**NudC domain-containing protein 1 (NUDCD1) in Gallus gallus [A0A1D5PBW1]**

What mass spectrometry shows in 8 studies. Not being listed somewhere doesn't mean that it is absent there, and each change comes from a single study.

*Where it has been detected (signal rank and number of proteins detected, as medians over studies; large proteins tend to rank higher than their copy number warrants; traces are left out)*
DT40 cells: no. 1100 of 5100 (2 studies)
midbrain: no. 1500 of 5800 (1 study)
chondrogenic micromass culture: no. 1900 of 5900 (1 study)
bursa of Fabricius (Gallus gallus with Reticuloendotheliosis virus): no. 2000 of 5600 (1 study)
liver: no. 2200 of 5300 (1 study)
brain: no. 2600 of 6300 (1 study)

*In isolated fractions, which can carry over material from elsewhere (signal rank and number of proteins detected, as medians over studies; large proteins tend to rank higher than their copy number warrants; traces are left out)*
DT40 cells, chromatin: no. 1300 of 5700 (1 study)

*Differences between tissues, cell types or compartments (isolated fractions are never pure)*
Gallus gallus embryo cells; migrasomes (collagen) vs cell body: 1.3× lower (n=3)
Gallus gallus embryo cells; migrasomes (trypsin) vs cell body: 1.5× lower (n=2)